# rarA, Replication-associated recombination protein A in Escherichia coli [P0AAZ4]

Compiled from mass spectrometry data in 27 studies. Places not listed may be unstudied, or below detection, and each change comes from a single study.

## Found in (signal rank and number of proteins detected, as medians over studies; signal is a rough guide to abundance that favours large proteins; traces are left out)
• cultured cells (Escherichia coli with Escherichia virus T7) [no. 780 of 2700 (1 study)]
• cultured cells [no. 1200 of 2200 (22 studies, middle half 1100 to 1300)]
• biofilm [no. 1500 of 2400 (1 study)]

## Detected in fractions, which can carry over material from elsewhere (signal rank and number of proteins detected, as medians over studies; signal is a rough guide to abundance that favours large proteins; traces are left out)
• cultured cells, protein aggregates [no. 700 of 2400 (1 study)]

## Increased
• Escherichia coli W3110 Δrha cells carrying a rhamnose-inducible expression vector, grown in LB | periplasmic hGH production (Hbp signal peptide) vs empty vector | quantified only in Hbp-hGH (n=3)
• Escherichia coli K-12 cells growing in LB | 90 min outgrowth vs stationary phase (0 min) | 10-fold (n=2)
• Escherichia coli K-12 MG1655 cells grown in Gutnick minimal medium and nitrogen-starved for 24 h | hfq deletion vs wild type | 1.5-fold (n=3)
• Escherichia coli ATCC 25922 cells grown in LB to early stationary phase | corramycin (0.125x MIC) vs DMSO | 1.6-fold (n=4)

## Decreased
• Escherichia coli K-12 cells | editing-deficient IleRS vs wild-type IleRS, both with clpB deletion and norvaline added | 1.6-fold (n=4)
• Escherichia coli K-12 cells | norvaline added vs no addition, editing-deficient IleRS with clpB deletion | 1.5-fold (n=4)
• Escherichia coli K-12 MG1655 cells grown in Gutnick minimal medium and nitrogen-starved for 24 h | sdsR deletion vs wild type | 1.8-fold (n=3)